## Chlorocebus sabaeus C7orf50 Chromosome 7 open reading frame 50

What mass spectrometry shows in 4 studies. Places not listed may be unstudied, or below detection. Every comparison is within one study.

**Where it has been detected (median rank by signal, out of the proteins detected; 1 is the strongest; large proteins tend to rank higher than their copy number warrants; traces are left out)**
  COS-7 cells: #2500 of 7900 (1 study)
  Vero E6 cells (Chlorocebus sabaeus with Severe acute respiratory syndrome coronavirus 2): #2400 of 4400 (3 studies, 1500 to 3700)
  Vero E6 cells: #2900 of 5100 (2 studies, 2100 to 3700)